# Bos taurus YY1 YY1 protein

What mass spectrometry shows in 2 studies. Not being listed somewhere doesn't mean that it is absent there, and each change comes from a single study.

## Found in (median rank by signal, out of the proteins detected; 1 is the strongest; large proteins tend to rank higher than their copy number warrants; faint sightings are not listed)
- MDBK cells (Bos taurus with Caprine alphaherpesvirus 1)  rank 1300 of 3100 (1 study)
- myoblasts  rank 1900 of 4800 (1 study)
- MDBK cells  rank 1700 of 3100 (1 study)